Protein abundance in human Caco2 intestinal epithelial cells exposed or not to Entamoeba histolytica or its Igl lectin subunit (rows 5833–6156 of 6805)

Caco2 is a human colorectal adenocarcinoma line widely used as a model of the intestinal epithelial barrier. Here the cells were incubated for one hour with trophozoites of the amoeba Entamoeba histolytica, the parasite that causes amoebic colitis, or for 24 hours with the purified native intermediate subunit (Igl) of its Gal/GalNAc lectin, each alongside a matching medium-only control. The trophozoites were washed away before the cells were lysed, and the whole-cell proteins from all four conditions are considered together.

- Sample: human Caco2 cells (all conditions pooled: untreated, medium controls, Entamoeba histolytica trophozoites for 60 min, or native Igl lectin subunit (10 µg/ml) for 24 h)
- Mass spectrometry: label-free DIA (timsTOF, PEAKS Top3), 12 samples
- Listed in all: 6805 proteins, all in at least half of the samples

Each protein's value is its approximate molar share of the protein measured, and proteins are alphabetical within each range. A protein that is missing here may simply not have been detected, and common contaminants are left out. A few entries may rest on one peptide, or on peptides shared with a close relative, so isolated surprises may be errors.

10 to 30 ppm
AATK [Q6ZMQ8]; ABCC10 [Q5T3U5]; ACOT7L [Q6ZUV0]; ACP6 [Q9NPH0]; ACTA2 [P62736]; ACTG2 [P63267]; AGO4 [Q9HCK5]; ALDH1A3 [P47895]; ALPG [P10696]; AMD1 [P17707].
AMPD3 [Q01432]; ANKRD26 [Q9UPS8]; ANKRD52 [Q8NB46]; ANXA13 [P27216]; ARHGEF40 [Q8TER5]; ARK2N [Q96B23]; ASCC1 [Q8N9N2]; ASXL1 [Q8IXJ9]; ATAD2 [Q6PL18]; ATF1 [P18846].
ATF6B [Q99941]; ATG4C [Q96DT6]; ATP23 [Q9Y6H3]; ATP5MF [P56134]; ATP9A [O75110]; ATXN1L [P0C7T5]; AUP1 [Q9Y679]; AXIN1 [O15169]; BCLAF3 [A2AJT9]; BPHL [Q86WA6].
BRD10 [Q5HYC2]; C1GALT1C1 [Q96EU7]; C1orf52 [Q8N6N3]; C1S [P09871]; CALCOCO1 [Q9P1Z2]; CAMK2A [Q9UQM7]; CAPN13 [Q6MZZ7]; CASP9 [P55211]; CBARP [Q8N350]; CCND1 [P24385].
CCNK [O75909]; CDIN1 [Q9Y2V0]; CENPB [P07199]; CENPC [Q03188]; CENPV [Q7Z7K6]; CEP55 [Q53EZ4]; CEP95 [Q96GE4]; CFAP58 [Q5T655]; CFB [P00751]; CGGBP1 [Q9UFW8].
CHCHD1 [Q96BP2]; CHKB [Q9Y259]; CLK2 [P49760]; CNNM4 [Q6P4Q7]; COL1A1 [P02452]; CPLANE1 [Q9H799]; CPNE2 [Q96FN4]; CR2 [P20023]; CREB1 [P16220]; CTC1 [Q2NKJ3].
CTSL [P07711]; CYB5R1 [Q9UHQ9]; CYP1A1 [P04798]; DAB2IP [Q5VWQ8]; DDX19B [Q9UMR2]; DDX4 [Q9NQI0]; DEF8 [Q6ZN54]; DENND4B [O75064]; DFFB [O76075]; DGAT1 [O75907].
DGKH [Q86XP1]; DIMT1 [Q9UNQ2]; DIP2A [Q14689]; DMWD [Q09019]; DNA2 [P51530]; DNAJA3 [Q96EY1]; DNAJC19 [Q96DA6]; DOCK10 [Q96BY6]; DOP1B [Q9Y3R5]; DPH1 [Q9BZG8].
DPH3 [Q96FX2]; DVL1 [O14640]; DYNC2LI1 [Q8TCX1]; EGLN3 [Q9H6Z9]; EIF4E2 [O60573]; EMC9 [Q9Y3B6]; EPB41L3 [Q9Y2J2]; EPHB4 [P54760]; EPN1 [Q9Y6I3]; ERF [P50548].
ERLIN2 [O94905]; EZH2 [Q15910]; FABP7 [O15540]; FAHD2B [Q6P2I3]; FAM83B [Q5T0W9]; FMC1 [Q96HJ9]; FRG1 [Q14331]; GAB2 [Q9UQC2]; GABARAPL1 [Q9H0R8]; GAR1 [Q9NY12].
GFPT2 [O94808]; GGA3 [Q9NZ52]; GIPC3 [Q8TF64]; GNA13 [Q14344]; GNAZ [P19086]; GNB2 [P62879]; GNPTAB [Q3T906]; GPN3 [Q9UHW5]; GSTA4 [O15217]; GSTZ1 [O43708].
GTF2A2 [P52657]; HDAC9 [Q9UKV0]; HELB [Q8NG08]; HES7 [Q9BYE0]; HEXD [Q8WVB3]; HSCB [Q8IWL3]; HYDIN [Q4G0P3]; IFIH1 [Q9BYX4]; IFT22 [Q9H7X7]; ILRUN [Q9H6K1].
INTS5 [Q6P9B9]; INTS8 [Q75QN2]; IRAG1 [Q9Y6F6]; ITGA1 [P56199]; ITGAV [P06756]; KAT5 [Q92993]; KATNB1 [Q9BVA0]; KCTD21 [Q4G0X4]; KIF26A [Q9ULI4]; KLHL13 [Q9P2N7].
KLHL15 [Q96M94]; KMT5C [Q86Y97]; LAMTOR4 [Q0VGL1]; LAPTM4B [Q86VI4]; LENG1 [Q96BZ8]; LENG9 [Q96B70]; LIAT1 [Q6ZQX7]; LMBRD2 [Q68DH5]; LMF2 [Q9BU23]; LRRC8E [Q6NSJ5].
LRRCC1 [Q9C099]; LSM7 [Q9UK45]; MAFG [O15525]; MAP3K3 [Q99759]; MAP7D3 [Q8IWC1]; MARVELD2 [Q8N4S9]; MCPH1 [Q8NEM0]; MEA1 [Q16626]; MED21 [Q13503]; MED8 [Q96G25].
METTL21A [Q8WXB1]; METTL2B [Q6P1Q9]; MGAT4C [Q9UBM8]; MGLL [Q99685]; MIA2 [Q96PC5]; MICAL2 [O94851]; MLLT10 [P55197]; MOB3A [Q96BX8]; MOB3B [Q86TA1]; MPZL1 [O95297].
MROH2B [Q7Z745]; MRPS12 [O15235]; MSI1 [O43347]; MSL1 [Q68DK7]; MSL2 [Q9HCI7]; MTARC2 [Q969Z3]; MTBP [Q96DY7]; MTERF1 [Q99551]; MTERF3 [Q96E29]; MTERF4 [Q7Z6M4].
MTFMT [Q96DP5]; MTMR9 [Q96QG7]; MUC16 [Q8WXI7]; MYADM [Q96S97]; MYH6 [P13533]; MYL11 [Q96A32]; MYL2 [P10916]; MYO1A [Q9UBC5]; NAF1 [Q96HR8]; NCBP2 [P52298].
NDUFC2-KCTD14 [E9PQ53]; NECTIN1 [Q15223]; NEFH [P12036]; NEK7 [Q8TDX7]; NFKBIB [Q15653]; NHS [Q6T4R5]; NIPA1 [Q7RTP0]; NKIRAS2 [Q9NYR9]; NMT2 [O60551]; NOL7 [Q9UMY1].
NOM1 [Q5C9Z4]; NUDT14 [O95848]; NUDT4 [Q9NZJ9]; NUDT4B [A0A024RBG1]; NYNRIN [Q9P2P1]; ODF2L [Q9ULJ1]; OSER1 [Q9NX31]; OTUD7B [Q6GQQ9]; OXCT2 [Q9BYC2]; P3H2 [Q8IVL5].
PAK3 [O75914]; PARL [Q9H300]; PBLD [P30039]; PCBD2 [Q9H0N5]; PDE1A [P54750]; PEX11A [O75192]; PHACTR2 [O75167]; PHLDB3 [Q6NSJ2]; PI4KB [Q9UBF8]; PIGS [Q96S52].
PINX1 [Q96BK5]; PITPNM2 [Q9BZ72]; PLEKHG4 [Q58EX7]; PNPLA2 [Q96AD5]; POGK [Q9P215]; POLK [Q9UBT6]; POLQ [O75417]; PPHLN1 [Q8NEY8]; PPIL3 [Q9H2H8]; PPIP5K2 [O43314].
PPP1R9A [Q9ULJ8]; PPP2R2D [Q66LE6]; PPP3CC [P48454]; PPT2 [Q9UMR5]; PRAG1 [Q86YV5]; PRAME [P78395]; PRKACA [P17612]; PRORP [O15091]; PTGS2 [P35354]; PTPRH [Q9HD43].
Q9UF83 (Uncharacterized protein DKFZp434B061); RAB33B [Q9H082]; RAD1 [O60671]; RAI1 [Q7Z5J4]; RBL2 [Q08999]; RBM15 [Q96T37]; RBM5 [P52756]; RCHY1 [Q96PM5]; RELB [Q01201]; RETREG3 [Q86VR2].
RFX2 [P48378]; RGS10 [O43665]; RNASEH2B [Q5TBB1]; RNF19A [Q9NV58]; RPEL1 [Q2QD12]; RRAGA [Q7L523]; RRAGC [Q9HB90]; RRAGD [Q9NQL2]; SAGE1 [Q9NXZ1]; SCAND1 [P57086].
SDC4 [P31431]; SDHAF2 [Q9NX18]; SECISBP2L [Q93073]; SERPINA4 [P29622]; SESTD1 [Q86VW0]; SGSM3 [Q96HU1]; SH3GLB1 [Q9Y371]; SHANK2 [Q9UPX8]; SLBP [Q14493]; SLC25A11 [Q02978].
SLC25A16 [P16260]; SLC25A20 [O43772]; SLC25A30 [Q5SVS4]; SLC2A1 [P11166]; SMG5 [Q9UPR3]; SNCG [O76070]; SNRNP27 [Q8WVK2]; SNTB2 [Q13425]; SNX14 [Q9Y5W7]; SNX32 [Q86XE0].
SPTY2D1 [Q68D10]; STIL [Q15468]; STK38 [Q15208]; STXBP6 [Q8NFX7]; TBL1Y [Q9BQ87]; TCEA3 [O75764]; TEAD3 [Q99594]; TEPSIN [Q96N21]; TESC [Q96BS2]; TFCP2L1 [Q9NZI6].
TGFBR1 [P36897]; THEMIS [Q8N1K5]; TMED1 [Q13445]; TMEM126A [Q9H061]; TMEM135 [Q86UB9]; TNRC6B [Q9UPQ9]; TRIAP1 [O43715]; TSEN15 [Q8WW01]; TTPAL [Q9BTX7]; TUBB1 [Q9H4B7].
TXN2 [Q99757]; UBE2E2 [Q96LR5]; UBE2E3 [Q969T4]; UBL7 [Q96S82]; UGT8 [Q16880]; UNC119 [Q13432]; UNC119B [A6NIH7]; USP35 [Q9P2H5]; UTP11 [Q9Y3A2]; UTP18 [Q9Y5J1].
UTP4 [Q969X6]; VHL [P40337]; VPS37A [Q8NEZ2]; WDR46 [O15213]; WNK2 [Q9Y3S1]; WRAP73 [Q9P2S5]; XIRP2 [A4UGR9]; YIPF5 [Q969M3]; ZC3H7B [Q9UGR2]; ZCCHC9 [Q8N567].
ZCRB1 [Q8TBF4]; ZDHHC5 [Q9C0B5]; ZEB1 [P37275]; ZFAND3 [Q9H8U3]; ZFPM1 [Q8IX07]; ZNF267 [Q14586]; ZNF280C [Q8ND82]; ZNF414 [Q96IQ9]; ZNF462 [Q96JM2]; ZNF507 [Q8TCN5].
ZNF530 [Q6P9A1]; ZNF593 [O00488]; ZNF783 [Q6ZMS7]; ZNF845 [Q96IR2].